# Toxoplasma gondii serine/threonine phosophatase PP1 (TGGT1_310700)

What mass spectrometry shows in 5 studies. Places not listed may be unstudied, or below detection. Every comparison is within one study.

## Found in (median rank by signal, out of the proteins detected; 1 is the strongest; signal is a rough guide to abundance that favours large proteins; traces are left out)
- tachyzoites; rank 520 of 4400 (3 studies, 480 to 1600)
- cultured cells; rank 500 of 2600 (1 study)

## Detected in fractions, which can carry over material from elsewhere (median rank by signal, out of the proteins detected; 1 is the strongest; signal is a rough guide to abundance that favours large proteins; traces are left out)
- tachyzoites, exosomes; rank 87 of 320 (1 study)